== SEC61A1, Protein transport protein Sec61 subunit alpha isoform 1 in Equus caballus ==

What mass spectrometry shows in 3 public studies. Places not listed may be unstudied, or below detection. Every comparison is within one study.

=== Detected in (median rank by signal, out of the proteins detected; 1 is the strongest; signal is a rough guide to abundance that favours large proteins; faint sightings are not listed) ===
- deep digital flexor tendon — no. 1000 of 3900 (1 study)
- superficial digital flexor tendon — no. 1100 of 4600 (1 study)
- common digital extensor tendon — no. 1100 of 3800 (1 study)
- articular cartilage — no. 1600 of 3000 (1 study)
- myofibroblasts — no. 2200 of 3200 (1 study)